MUB3.19 – Ribosomal protein L18e/L15 superfamily protein, Arabidopsis thaliana

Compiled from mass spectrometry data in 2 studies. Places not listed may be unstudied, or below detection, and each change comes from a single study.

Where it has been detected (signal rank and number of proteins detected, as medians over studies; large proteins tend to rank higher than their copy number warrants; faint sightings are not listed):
  mature pollen: no. 1400 of 3700 (1 study)

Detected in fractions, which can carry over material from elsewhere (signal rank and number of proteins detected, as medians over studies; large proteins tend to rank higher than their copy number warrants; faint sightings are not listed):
  seed, monosomes: no. 1300 of 6300 (1 study)

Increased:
  imbibed (48 h) vs after-ripened seeds, monosomal fraction — seeds of Arabidopsis thaliana accession Col-0 — 5.3-fold (n=3)

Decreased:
  Cvi-0 vs Col-0, imbibed seeds, monosomal fraction — seeds of Arabidopsis thaliana accession Cvi-0 vs seeds of Arabidopsis thaliana accession Col-0 — 6.1-fold (n=3)